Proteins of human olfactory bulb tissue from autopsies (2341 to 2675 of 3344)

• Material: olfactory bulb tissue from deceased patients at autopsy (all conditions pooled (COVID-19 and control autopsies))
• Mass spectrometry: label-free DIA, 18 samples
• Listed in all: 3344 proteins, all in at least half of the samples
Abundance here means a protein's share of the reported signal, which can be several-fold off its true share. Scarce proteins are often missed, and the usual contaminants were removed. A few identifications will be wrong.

rank	gene name	protein	abundance (ppm)	seen in
2341	KHSRP	Far upstream element-binding protein 2	18	17/18
2342	G3BP2	Ras GTPase-activating protein-binding protein 2	18	18/18
2343	TRIM21	E3 ubiquitin-protein ligase TRIM21	18	14/18
2344	DGUOK	Deoxyguanosine kinase, mitochondrial	18	13/18
2345	PHKG1	Phosphorylase b kinase gamma catalytic chain, skeletal muscle/heart isoform	18	17/18
2346	RRAGC	Ras-related GTP-binding protein C	18	18/18
2347	SEH1L	Nucleoporin SEH1	18	18/18
2348	AIDA	Axin interactor, dorsalization-associated protein	18	17/18
2349	CDH4	Cadherin-4	18	17/18
2350	ARAF	Serine/threonine-protein kinase A-Raf	18	18/18
2351	GABBR1	Gamma-aminobutyric acid type B receptor subunit 1	18	17/18
2352	PIK3C3	Phosphatidylinositol 3-kinase catalytic subunit type 3	18	18/18
2353	EXOC1	Exocyst complex component 1	18	18/18
2354	ERP44	Endoplasmic reticulum resident protein 44	18	18/18
2355	GUCY1B1	Guanylate cyclase soluble subunit beta-1	18	16/18
2356	GIT1	ARF GTPase-activating protein GIT1	18	18/18
2357	EEFSEC	Selenocysteine-specific elongation factor	18	18/18
2358	UBTF	Nucleolar transcription factor 1	18	15/18
2359	APOL2	Apolipoprotein L2	18	17/18
2360	CA4	Carbonic anhydrase 4	18	17/18
2361	WDR91	WD repeat-containing protein 91	18	18/18
2362	PLLP	Plasmolipin	18	18/18
2363	MYOF	Myoferlin	18	18/18
2364	CD151	CD151 antigen	18	17/18
2365	LNPEP	Leucyl-cystinyl aminopeptidase	18	18/18
2366	ADGRG1	Adhesion G-protein coupled receptor G1	18	18/18
2367	EDNRB	Endothelin receptor type B	18	11/18
2368	ARVCF	Splicing regulator ARVCF	18	18/18
2369	AK5	Adenylate kinase isoenzyme 5	17	17/18
2370	TUBGCP3	Gamma-tubulin complex component 3	17	18/18
2371	CLASP1	CLIP-associating protein 1	17	18/18
2372	EXOC8	Exocyst complex component 8	17	16/18
2373	AMPD3	AMP deaminase 3	17	18/18
2374	ARHGAP5	Rho GTPase-activating protein 5	17	18/18
2375	CBX3	Chromobox protein homolog 3	17	17/18
2376	SRRT	Serrate RNA effector molecule homolog	17	18/18
2377	GTPBP1	GTP-binding protein 1	17	17/18
2378	APBA1	Amyloid-beta A4 precursor protein-binding family A member 1	17	18/18
2379	BAIAP2	BAR/IMD domain-containing adapter protein 2	17	18/18
2380	ADAP1	Arf-GAP with dual PH domain-containing protein 1	17	15/18
2381	OCIAD1	OCIA domain-containing protein 1	17	18/18
2382	NUCB1	Nucleobindin-1	17	13/18
2383	ERP29	Endoplasmic reticulum resident protein 29	17	11/18
2384	TSFM	Elongation factor Ts, mitochondrial	17	15/18
2385	PIP4K2C	Phosphatidylinositol 5-phosphate 4-kinase type-2 gamma	17	10/18
2386	CDC42EP4	Cdc42 effector protein 4	17	13/18
2387	KIFAP3	Kinesin-associated protein 3	17	18/18
2388	COX20	Cytochrome c oxidase assembly protein COX20, mitochondrial	17	17/18
2389	MGLL	Monoglyceride lipase	17	18/18
2390	GSTT2/GSTT2B	Glutathione S-transferase theta-2	17	13/18
2391	CD109	CD109 antigen	17	18/18
2392	VPS13A	Intermembrane lipid transfer protein VPS13A	17	18/18
2393	CPQ	Carboxypeptidase Q	17	15/18
2394	PELO	Protein pelota homolog	17	18/18
2395	GET4	Golgi to ER traffic protein 4 homolog	17	17/18
2396	SCRN2	Secernin-2	17	13/18
2397	ELP2	Elongator complex protein 2	17	17/18
2398	BRK1	Protein BRICK1	17	18/18
2399	MRPL45	Large ribosomal subunit protein mL45	17	16/18
2400	C2CD5	C2 domain-containing protein 5	17	18/18
2401	MYEF2	Myelin expression factor 2	17	18/18
2402	HTT	Huntingtin	17	18/18
2403	RABL2A/RABL2B	Rab-like protein 2A	17	13/18
2404	RAB24	Ras-related protein Rab-24	17	12/18
2405	FABP4	Fatty acid-binding protein, adipocyte	17	10/18
2406	GPAA1	GPI-anchor transamidase component GPAA1	17	14/18
2407	TMOD1	Tropomodulin-1	17	18/18
2408	CCDC93	Coiled-coil domain-containing protein 93	17	18/18
2409	STOML2	Stomatin-like protein 2, mitochondrial	17	18/18
2410	PNPLA6	Patatin-like phospholipase domain-containing protein 6	17	18/18
2411	PTEN	Phosphatidylinositol 3,4,5-trisphosphate 3-phosphatase and dual-specificity protein phosphatase PTEN	17	16/18
2412	RASA1	Ras GTPase-activating protein 1	17	17/18
2413	BCS1L	Mitochondrial chaperone BCS1	17	18/18
2414	RPS12	Small ribosomal subunit protein eS12	16	12/18
2415	ITGAM	Integrin alpha-M	16	17/18
2416	GSTK1	Glutathione S-transferase kappa 1	16	18/18
2417	CAST	Calpastatin	16	17/18
2418	GFPT1	Glutamine--fructose-6-phosphate aminotransferase [isomerizing] 1	16	18/18
2419	TBC1D15	TBC1 domain family member 15	16	15/18
2420	PPP2R5A	Serine/threonine-protein phosphatase 2A 56 kDa regulatory subunit alpha isoform	16	18/18
2421	SPR	Sepiapterin reductase	16	15/18
2422	SNX9	Sorting nexin-9	16	16/18
2423	SIPA1L1	Signal-induced proliferation-associated 1-like protein 1	16	18/18
2424	ACSF2	Medium-chain acyl-CoA ligase ACSF2, mitochondrial	16	17/18
2425	IGKV3D-11/IGKV3-11	Immunoglobulin kappa variable 3D-11	16	16/18
2426	FAHD1	Oxaloacetate tautomerase FAHD1, mitochondrial	16	18/18
2427	AP3M1	AP-3 complex subunit mu-1	16	17/18
2428	CXADR	Coxsackievirus and adenovirus receptor	16	16/18
2429	IPO9	Importin-9	16	15/18
2430	ALDH1L2	Mitochondrial 10-formyltetrahydrofolate dehydrogenase	16	12/18
2431	FAM169A	Soluble lamin-associated protein of 75 kDa	16	13/18
2432	TP53I11	Tumor protein p53-inducible protein 11	16	17/18
2433	INPP5A	Inositol polyphosphate-5-phosphatase A	16	18/18
2434	CUL4A	Cullin-4A	16	18/18
2435	S100A9	Protein S100-A9	16	18/18
2436	RASA4	Ras GTPase-activating protein 4	16	18/18
2437	VBP1	Prefoldin subunit 3	16	18/18
2438	NAA15	N-alpha-acetyltransferase 15, NatA auxiliary subunit	16	18/18
2439	LAMA1	Laminin subunit alpha-1	16	18/18
2440	THEM6	Protein THEM6	16	18/18
2441	FAM120A	Constitutive coactivator of PPAR-gamma-like protein 1	16	18/18
2442	HIP1	Huntingtin-interacting protein 1	16	14/18
2443	ELP3	Elongator complex protein 3	16	16/18
2444	PFDN2	Prefoldin subunit 2	16	16/18
2445	PCDH1	Protocadherin-1	16	18/18
2446	CCAR1	Cell division cycle and apoptosis regulator protein 1	16	18/18
2447	COPS8	COP9 signalosome complex subunit 8	16	17/18
2448	RP2	Protein XRP2	16	18/18
2449	ADAR	Double-stranded RNA-specific adenosine deaminase	16	16/18
2450	CHMP2A	Charged multivesicular body protein 2a	16	15/18
2451	SH3GLB2	Endophilin-B2	16	18/18
2452	CKM	Creatine kinase M-type	15	14/18
2453	NDUFAB1	Acyl carrier protein, mitochondrial	15	14/18
2454	MYO1F/MYO1E	Unconventional myosin-If	15	18/18
2455	EIF2A	Eukaryotic translation initiation factor 2A	15	18/18
2456	MPP1	55 kDa erythrocyte membrane protein	15	14/18
2457	TTC1	Tetratricopeptide repeat protein 1	15	15/18
2458	SUPT16H	FACT complex subunit SPT16	15	18/18
2459	PRPF6	Pre-mRNA-processing factor 6	15	17/18
2460	PABPC4	Polyadenylate-binding protein 4	15	18/18
2461	DLG3	Disks large homolog 3	15	18/18
2462	HDAC6	Protein deacetylase HDAC6	15	16/18
2463	SEC61B	Protein transport protein Sec61 subunit beta	15	17/18
2464	SGPL1	Sphingosine-1-phosphate lyase 1	15	18/18
2465	UBXN1	UBX domain-containing protein 1	15	11/18
2466	SORBS3	Vinexin	15	18/18
2467	PCK2	Phosphoenolpyruvate carboxykinase [GTP], mitochondrial	15	18/18
2468	C11orf68	UPF0696 protein C11orf68	15	14/18
2469	TIAL1	Nucleolysin TIAR	15	13/18
2470	VPS35L	VPS35 endosomal protein-sorting factor-like	15	17/18
2471	DOCK4	Dedicator of cytokinesis protein 4	15	18/18
2472	NUP205	Nuclear pore complex protein Nup205	15	14/18
2473	TRAPPC1	Trafficking protein particle complex subunit 1	15	17/18
2474	PDS5B	Sister chromatid cohesion protein PDS5 homolog B	15	15/18
2475	BCR	Breakpoint cluster region protein	15	18/18
2476	SBF2	Myotubularin-related protein 13	15	17/18
2477	CASP3	Caspase-3	15	16/18
2478	GGT1	Glutathione hydrolase 1 proenzyme	15	17/18
2479	WDR82	WD repeat-containing protein 82	15	17/18
2480	TXNRD2	Thioredoxin reductase 2, mitochondrial	15	17/18
2481	FCGBP	IgGFc-binding protein	15	12/18
2482	PDCD6	Programmed cell death protein 6	15	14/18
2483	USP46	Ubiquitin carboxyl-terminal hydrolase 46	15	18/18
2484	GAN	Gigaxonin	15	14/18
2485	PFAS	Phosphoribosylformylglycinamidine synthase	15	18/18
2486	EPB41L5	Band 4.1-like protein 5	15	17/18
2487	SLC38A1	Sodium-coupled neutral amino acid symporter 1	15	16/18
2488	SSR1	Translocon-associated protein subunit alpha	15	13/18
2489	SGCB	Beta-sarcoglycan	15	12/18
2490	NPLOC4	Nuclear protein localization protein 4 homolog	15	17/18
2491	ITGB5	Integrin beta-5	15	17/18
2492	CETN2	Centrin-2	15	18/18
2493	PRXL2B	Prostamide/prostaglandin F synthase	15	17/18
2494	SGTA	Small glutamine-rich tetratricopeptide repeat-containing protein alpha	15	18/18
2495	MFGE8	Lactadherin	15	15/18
2496	ITIH2	Inter-alpha-trypsin inhibitor heavy chain H2	15	17/18
2497	NUDT2	Bis(5'-nucleosyl)-tetraphosphatase [asymmetrical]	14	18/18
2498	CFH	Complement factor H	14	13/18
2499	TOMM22	Mitochondrial import receptor subunit TOM22 homolog	14	18/18
2500	F11R	Junctional adhesion molecule A	14	16/18
2501	PBDC1	Protein PBDC1	14	16/18
2502	ILK	Scaffold protein ILK	14	12/18
2503	VPS51	Vacuolar protein sorting-associated protein 51 homolog	14	17/18
2504	AP1S2	AP-1 complex subunit sigma-2	14	15/18
2505	TSC2	Tuberin	14	17/18
2506	SLC4A10	Sodium-driven chloride bicarbonate exchanger	14	14/18
2507	ERC1	ELKS/Rab6-interacting/CAST family member 1	14	18/18
2508	LRRC57	Leucine-rich repeat-containing protein 57	14	14/18
2509	LARP1	La-related protein 1	14	17/18
2510	PPP1R9B	Neurabin-2	14	10/18
2511	THNSL1	Threonine synthase-like 1	14	18/18
2512	PSD2	PH and SEC7 domain-containing protein 2	14	13/18
2513	OGFR	Opioid growth factor receptor	14	18/18
2514	TRAPPC10	Trafficking protein particle complex subunit 10	14	14/18
2515	CALB1	Calbindin	14	12/18
2516	RFTN1	Raftlin	14	12/18
2517	DAAM1	Disheveled-associated activator of morphogenesis 1	14	16/18
2518	SYN3	Synapsin-3	14	16/18
2519	DRG1	Developmentally-regulated GTP-binding protein 1	14	18/18
2520	TGOLN2	Trans-Golgi network integral membrane protein 2	14	18/18
2521	TPD52	Tumor protein D52	14	15/18
2522	CHMP2B	Charged multivesicular body protein 2b	14	17/18
2523	SFXN4	Sideroflexin-4	14	16/18
2524	RBM25	RNA-binding protein 25	14	16/18
2525	MINDY3	Ubiquitin carboxyl-terminal hydrolase MINDY-3	14	16/18
2526	SQSTM1	Sequestosome-1	14	18/18
2527	SLC12A4	Solute carrier family 12 member 4	14	17/18
2528	BCL2L13	Bcl-2-like protein 13	14	18/18
2529	ITPR1	Inositol 1,4,5-trisphosphate-gated calcium channel ITPR1	14	15/18
2530	ZFR	Zinc finger RNA-binding protein	14	16/18
2531	LRRFIP2	Leucine-rich repeat flightless-interacting protein 2	14	10/18
2532	NRBP1	Nuclear receptor-binding protein	14	13/18
2533	GIMAP4	GTPase IMAP family member 4	14	18/18
2534	TARS3	Threonine--tRNA ligase 2, cytoplasmic	14	16/18
2535	SYNE1	Nesprin-1	14	18/18
2536	ADO	2-aminoethanethiol dioxygenase	14	18/18
2537	WDR45B	WD repeat domain phosphoinositide-interacting protein 3	14	9/18
2538	DKK3	Dickkopf-related protein 3	14	12/18
2539	MOB3A	MOB kinase activator 3A	14	17/18
2540	SERPINE2	Glia-derived nexin	14	12/18
2541	AHNAK2	Protein AHNAK2	14	14/18
2542	HECTD4	Probable E3 ubiquitin-protein ligase HECTD4	14	18/18
2543	EXOC6B	Exocyst complex component 6B	14	17/18
2544	ATP13A1	Endoplasmic reticulum transmembrane helix translocase	14	18/18
2545	CAMK1/CAMK1D	Calcium/calmodulin-dependent protein kinase type 1	14	18/18
2546	LEMD2	LEM domain-containing protein 2	14	18/18
2547	GUCY1A2	Guanylate cyclase soluble subunit alpha-2	14	12/18
2548	DUT	Deoxyuridine 5'-triphosphate nucleotidohydrolase, mitochondrial	14	16/18
2549	SKIC2	Superkiller complex protein 2	14	16/18
2550	SKIC3	Superkiller complex protein 3	14	16/18
2551	GPR158	Metabotropic glycine receptor	14	18/18
2552	TOR1AIP2	Torsin-1A-interacting protein 2	13	18/18
2553	YTHDF2	YTH domain-containing family protein 2	13	16/18
2554	BCKDHB	2-oxoisovalerate dehydrogenase subunit beta, mitochondrial	13	16/18
2555	MICAL3	[F-actin]-monooxygenase MICAL3	13	13/18
2556	CDK18	Cyclin-dependent kinase 18	13	15/18
2557	JAGN1	Protein jagunal homolog 1	13	17/18
2558	GDAP1L1	Ganglioside-induced differentiation-associated protein 1-like 1	13	13/18
2559	PLCH2	1-phosphatidylinositol 4,5-bisphosphate phosphodiesterase eta-2	13	18/18
2560	DOCK2	Dedicator of cytokinesis protein 2	13	16/18
2561	SLC7A14	Solute carrier family 7 member 14	13	14/18
2562	RAB3GAP1	Rab3 GTPase-activating protein catalytic subunit	13	18/18
2563	FLII	Protein flightless-1 homolog	13	18/18
2564	CBX5	Chromobox protein homolog 5	13	18/18
2565	COQ8A	Atypical kinase COQ8A, mitochondrial	13	15/18
2566	MAGED2	Melanoma-associated antigen D2	13	18/18
2567	SDR39U1	Epimerase family protein SDR39U1	13	17/18
2568	SULT4A1	Sulfotransferase 4A1	13	13/18
2569	UQCC1	Ubiquinol-cytochrome c reductase complex assembly factor 1	13	14/18
2570	USP10	Ubiquitin carboxyl-terminal hydrolase 10	13	18/18
2571	EPN1	Epsin-1	13	18/18
2572	TRIM47	E3 ubiquitin-protein ligase TRIM47	13	17/18
2573	DCX	Neuronal migration protein doublecortin	13	13/18
2574	S1PR1	Sphingosine 1-phosphate receptor 1	13	15/18
2575	MOXD1	DBH-like monooxygenase protein 1	13	16/18
2576	TMEM97	Sigma intracellular receptor 2	13	18/18
2577	METAP2	Methionine aminopeptidase 2	13	18/18
2578	XPO4	Exportin-4	13	18/18
2579	HTATSF1	17S U2 SnRNP complex component HTATSF1	13	16/18
2580	SPTB	Spectrin beta chain, erythrocytic	13	18/18
2581	ABCA2	ATP-binding cassette sub-family A member 2	13	14/18
2582	MAPK10	Mitogen-activated protein kinase 10	13	16/18
2583	CSNK1G1/CSNK1G3	Casein kinase I isoform gamma-1	13	13/18
2584	ADAM22	Disintegrin and metalloproteinase domain-containing protein 22	13	17/18
2585	EIF2B4	Translation initiation factor eIF2B subunit delta	13	16/18
2586	TRA2A	Transformer-2 protein homolog alpha	13	17/18
2587	PPM1E	Protein phosphatase 1E	12	12/18
2588	MNDA	Myeloid cell nuclear differentiation antigen	12	16/18
2589	DMWD	Dystrophia myotonica WD repeat-containing protein	12	17/18
2590	NLGN3	Neuroligin-3	12	18/18
2591	CNTN2	Contactin-2	12	17/18
2592	GOLGA7	Golgin subfamily A member 7	12	16/18
2593	ACSS2	Acetyl-coenzyme A synthetase, cytoplasmic	12	17/18
2594	RABEP1	Rab GTPase-binding effector protein 1	12	16/18
2595	MYG1	MYG1 exonuclease	12	15/18
2596	HNRNPF	Heterogeneous nuclear ribonucleoprotein F	12	16/18
2597	GRIN1	Glutamate receptor ionotropic, NMDA 1	12	13/18
2598	NAT14	Probable N-acetyltransferase 14	12	15/18
2599	EML4	Echinoderm microtubule-associated protein-like 4	12	14/18
2600	C5	Complement C5	12	13/18
2601	RGS19	Regulator of G-protein signaling 19	12	15/18
2602	C2orf88	Small membrane A-kinase anchor protein	12	15/18
2603	CPLX1	Complexin-1	12	13/18
2604	CARMIL1	F-actin-uncapping protein LRRC16A	12	16/18
2605	ACBD3	Golgi resident protein GCP60	12	17/18
2606	PMPCB	Mitochondrial-processing peptidase subunit beta	12	16/18
2607	UBE3A	Ubiquitin-protein ligase E3A	12	18/18
2608	TNS2	Tensin-2	12	16/18
2609	TMED8	Protein TMED8	12	15/18
2610	DGKA	Diacylglycerol kinase alpha	12	15/18
2611	RAPGEF2	Rap guanine nucleotide exchange factor 2	12	17/18
2612	PYCR3	Pyrroline-5-carboxylate reductase 3	12	18/18
2613	UCHL3	Ubiquitin carboxyl-terminal hydrolase isozyme L3	12	18/18
2614	SDCBP	Syntenin-1	12	16/18
2615	TMBIM1	Protein lifeguard 3	12	18/18
2616	GGT7	Glutathione hydrolase 7	12	14/18
2617	SRGAP2	SLIT-ROBO Rho GTPase-activating protein 2	12	15/18
2618	ARHGAP35	Rho GTPase-activating protein 35	12	16/18
2619	NPC1	NPC intracellular cholesterol transporter 1	12	11/18
2620	SVOP	Synaptic vesicle 2-related protein	12	12/18
2621	HBG1/HBG2	Hemoglobin subunit gamma-1	12	12/18
2622	FUS	RNA-binding protein FUS	12	18/18
2623	STK38L	Serine/threonine-protein kinase 38-like	12	18/18
2624	WASF1	Actin-binding protein WASF1	12	17/18
2625	LRBA	Lipopolysaccharide-responsive and beige-like anchor protein	12	17/18
2626	CARNS1	Carnosine synthase 1	12	14/18
2627	GET1	Guided entry of tail-anchored proteins factor 1	12	13/18
2628	CCDC88A	Girdin	12	18/18
2629	TSG101	Tumor susceptibility gene 101 protein	12	18/18
2630	RMDN1	Regulator of microtubule dynamics protein 1	12	16/18
2631	DMD	Dystrophin	12	15/18
2632	DNPH1	5-hydroxymethyl-dUMP N-hydrolase	12	9/18
2633	GABBR2	Gamma-aminobutyric acid type B receptor subunit 2	12	16/18
2634	PUDP	Pseudouridine-5'-phosphatase	11	14/18
2635	UMPS	Uridine 5'-monophosphate synthase	11	17/18
2636	HMGCL	Hydroxymethylglutaryl-CoA lyase, mitochondrial	11	13/18
2637	ZNF207	BUB3-interacting and GLEBS motif-containing protein ZNF207	11	12/18
2638	TBK1	Serine/threonine-protein kinase TBK1	11	14/18
2639	SLC35F6	Solute carrier family 35 member F6	11	18/18
2640	SMPD3	Sphingomyelin phosphodiesterase 3	11	18/18
2641	LRRC40	Leucine-rich repeat-containing protein 40	11	15/18
2642	PLXNA4	Plexin-A4	11	12/18
2643	EPS8	Epidermal growth factor receptor kinase substrate 8	11	18/18
2644	STBD1	Starch-binding domain-containing protein 1	11	15/18
2645	PLSCR1	Phospholipid scramblase 1	11	14/18
2646	PMPCA	Mitochondrial-processing peptidase subunit alpha	11	16/18
2647	GRK2	Beta-adrenergic receptor kinase 1	11	17/18
2648	TBXAS1	Thromboxane-A synthase	11	14/18
2649	LCLAT1	Lysocardiolipin acyltransferase 1	11	16/18
2650	PFDN5	Prefoldin subunit 5	11	16/18
2651	ATE1	Arginyl-tRNA--protein transferase 1	11	17/18
2652	TIMMDC1	Complex I assembly factor TIMMDC1, mitochondrial	11	17/18
2653	HDGFL2	Hepatoma-derived growth factor-related protein 2	11	16/18
2654	LSM12	Protein LSM12	11	16/18
2655	AIP	AH receptor-interacting protein	11	14/18
2656	PLXNA1	Plexin-A1	11	16/18
2657	CNTN4	Contactin-4	11	18/18
2658	PGM5	Phosphoglucomutase-like protein 5	11	16/18
2659	NPEPL1	Probable aminopeptidase NPEPL1	11	10/18
2660	ABCA8	ABC-type organic anion transporter ABCA8	11	17/18
2661	POLR2B	DNA-directed RNA polymerase II subunit RPB2	11	18/18
2662	ACIN1	Apoptotic chromatin condensation inducer in the nucleus	11	17/18
2663	PPP6C	Serine/threonine-protein phosphatase 6 catalytic subunit	11	18/18
2664	RAB2B	Ras-related protein Rab-2B	11	14/18
2665	C1QTNF5	Complement C1q tumor necrosis factor-related protein 5	11	14/18
2666	FCGR1A	High affinity immunoglobulin gamma Fc receptor I	11	13/18
2667	PSMD8	26S proteasome non-ATPase regulatory subunit 8	11	16/18
2668	EHD4	EH domain-containing protein 4	11	14/18
2669	CLCC1	Chloride channel CLIC-like protein 1	11	15/18
2670	PLCXD3	PI-PLC X domain-containing protein 3	11	14/18
2671	RIC8A	Chaperone Ric-8A	11	9/18
2672	CHD4	Chromodomain-helicase-DNA-binding protein 4	11	16/18
2673	COPG2	Coatomer subunit gamma-2	11	18/18
2674	RTRAF	RNA transcription, translation and transport factor protein	11	12/18
2675	FITM2	Acyl-coenzyme A diphosphatase FITM2	11	17/18